GDP-mannose 4,6 dehydratase (gmds) in Danio rerio [Q1LVF8]

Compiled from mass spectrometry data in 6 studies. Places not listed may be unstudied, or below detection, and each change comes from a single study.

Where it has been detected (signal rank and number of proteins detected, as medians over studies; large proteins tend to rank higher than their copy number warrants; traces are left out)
liver [#670 of 5200 (1 study)]
sperm [#1200 of 4700 (1 study)]
larval trunk [#1900 of 5700 (1 study)]
PAC2 cells [#2200 of 6400 (1 study)]
atrium [#2500 of 5300 (1 study)]
ventricle [#2800 of 5000 (1 study)]

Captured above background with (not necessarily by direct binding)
BONCAT (DBCO-agarose click) pull-downs from whole zebrafish larvae; AHA-labeled (4 mM, 48 h) vs unlabeled control: 3.9× (n=3)